## Methylglutaric acid

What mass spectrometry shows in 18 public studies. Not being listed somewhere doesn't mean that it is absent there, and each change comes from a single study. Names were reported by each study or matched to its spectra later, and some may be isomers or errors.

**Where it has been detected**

feces (Homo sapiens): 3 studies
blood serum (Homo sapiens): 2 studies
liver (Mus musculus): 2 studies
larva (Danio rerio): 1 study
urine (Homo sapiens): 1 study
HOG cells (Homo sapiens): 1 study
monocytes (Homo sapiens): 1 study
plant tissue (Ilex latifolia): 1 study
cerebrospinal fluid (Mus musculus): 1 study
feces (Mus musculus): 1 study
feces (Mus musculus with Limosilactobacillus reuteri): 1 study
kidney (Mus musculus): 1 study
blood plasma (Mus musculus): 1 study
brain (Mus musculus): 1 study
gastrocnemius muscle (Mus musculus): 1 study
blood serum (Mus musculus): 1 study
plant tissue (Nerium oleander): 1 study
liver (Rattus norvegicus): 1 study
adult female worms (Schistosoma mansoni): 1 study

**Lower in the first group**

ascorbate vs no ascorbate (24 h) — unpaired adult female Schistosoma mansoni worms cultured in vitro — 2.5× (n=5)